Title: TGGT1_206470 Dihydrolipoyl dehydrogenase, Toxoplasma gondii

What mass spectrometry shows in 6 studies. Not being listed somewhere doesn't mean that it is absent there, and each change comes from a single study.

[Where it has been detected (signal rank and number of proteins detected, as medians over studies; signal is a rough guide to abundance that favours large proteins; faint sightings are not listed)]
tachyzoites — rank 280 of 4400 (3 studies, 260 to 280)
cultured cells — rank 330 of 2600 (1 study)

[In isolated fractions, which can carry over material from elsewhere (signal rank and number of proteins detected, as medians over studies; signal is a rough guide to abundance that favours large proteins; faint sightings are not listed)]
tachyzoites, vesicle-depleted supernatant — rank 73 of 510 (1 study)
tachyzoites, secreted proteins — rank 170 of 610 (1 study)

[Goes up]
Toxoplasma gondii infection vs uninfected — cultured human cells — quantified only in infected (n=6)